## Bacillus subtilis Putative phosphatase YkrA (ykrA)

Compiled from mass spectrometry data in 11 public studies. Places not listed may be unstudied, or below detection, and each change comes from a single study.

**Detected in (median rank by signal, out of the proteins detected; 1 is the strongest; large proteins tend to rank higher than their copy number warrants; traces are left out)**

pellicle biofilm — #680 of 2500 (1 study)
spores and germinating cells — #610 of 1500 (1 study)
cultured cells — #750 of 1700 (6 studies, 430 to 890)
spores — #730 of 1500 (2 studies, 640 to 820)

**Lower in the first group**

subtilin-induced IsaA production (2 h) vs non-induced — cytosolic fraction of Bacillus subtilis 168 carrying pRAG3::isaA grown in LB medium — quantified only in non-induced (n=3)